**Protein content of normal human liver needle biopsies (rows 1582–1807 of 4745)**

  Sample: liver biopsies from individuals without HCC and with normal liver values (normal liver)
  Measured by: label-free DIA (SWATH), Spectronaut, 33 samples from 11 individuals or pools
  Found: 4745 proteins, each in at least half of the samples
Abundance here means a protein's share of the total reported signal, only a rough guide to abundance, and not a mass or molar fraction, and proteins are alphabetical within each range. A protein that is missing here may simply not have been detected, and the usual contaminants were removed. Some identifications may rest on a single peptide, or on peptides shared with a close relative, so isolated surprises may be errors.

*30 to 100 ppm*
  ACLY
  ACTR1A
  ADI1
  AFG2A
  AFG3L2
  AGT
  ALG5
  AMPD2
  ANO10
  ARF5
  ARPC5L
  ASAH1
  ASPG
  ASPH
  ATP6V1A
  BCL2L13
  BPNT1
  C11orf68
  C1R
  C4A
  C9
  CACYBP
  CC2D1B
  CCDC47
  CCT6B
  CD302
  CD59
  CDV3
  CERS2
  CHMP1A
  CISD3
  CLTB
  CMC1
  CMC2
  CNN3
  CNTNAP3B/CNTNAP3
  COG5
  COL17A1
  COPB1
  COPS3
  CREG1
  CRK
  CTNNA2
  CTNNB1
  CTSA
  DBNL
  DCTN2
  DDRGK1
  DENR
  DHX9
  DNAJA1
  DNAJA3
  DPP7
  DYNC1H1
  EHD2
  EI24
  EIF3B
  EIF3G
  EIF3K
  EIF4A2
  EIF5
  ERG28
  ERO1A
  F2
  FEN1
  FHL1
  GART
  GBP1
  GCLM
  GDI1
  GFM1
  GGCT
  GGCX
  GLS
  GMFG
  GNG7
  GORASP2
  GPNMB
  GSPT2
  H1-10
  HACD2
  HACL1
  HLA-DRB1
  HM13
  HMGB2
  HMOX1
  HNRNPA0
  HNRNPH2
  HNRNPH3
  HNRNPLL
  HSF1
  HTATIP2
  IAH1
  IBA57
  IDI1
  IMPDH2
  ITIH1
  ITPA
  ITPR2
  KARS1
  KGD4
  LAMTOR3
  LGMN
  LIN7C
  LPA
  LPCAT3
  LRP1
  LYZ
  MANEAL
  MAP2K1
  MAPK1
  MAPK1IP1L
  MARCKSL1
  MAVS
  MCFD2
  MMAA
  MRI1
  MT-ATP6
  MVD
  MYLK
  MYO1C
  MYOF
  NAGA
  NAGS
  NAXD
  NDUFA8
  NDUFAB1
  NDUFB5
  NDUFB8
  NOMO2
  NOS3
  NPEPPS
  NSF
  NUDC
  NUDCD2
  NUDT21
  NUDT6
  OCIAD2
  OPA1
  PABPC4
  PABPN1
  PACS2
  PAFAH1B1
  PALM3
  PALMD
  PAPSS1
  PCBP3
  PCTP
  PDK2
  PDK3
  PITPNB
  PMM2
  PMPCA
  PPBP
  PPCS
  PPM1A
  PPP1R1A
  PPP1R7
  PREP
  PROK2
  PRPSAP1
  PRPSAP2
  PSMD1
  PSMD6
  PSMD8
  PSMD9
  PURB
  QARS1
  RAB11FIP2
  RAB17
  RBP1
  RER1
  RMDN2
  RMDN3
  RPL37A
  RSL1D1
  S100A13
  SARNP
  SBDS
  SCARB1
  SCRN2
  SDS
  SEC14L4
  SEC24D
  SEPTIN2
  SERPINF2
  SHPK
  SHROOM2
  SLC22A1
  SLTM
  SNRPA
  SNRPC
  SNRPD3
  SRP9
  SSB
  STT3A
  SUGT1
  SULT1B1
  SULT1E1
  SUMF2
  TAGLN3
  TARS1
  TARS3
  TAT
  TLCD4
  TMED2
  TMEM120A
  TMEM97
  TNIP1
  TOM1
  TPP2
  TRIM49D1
  TSPAN8
  TUBA1C
  TXLNB
  TXNL1
  TXNRD1
  UBL5
  UCHL3
  UFC1
  UFL1
  VAMP3
  VDAC3
  VPS29
  YTHDF1
  ZEB2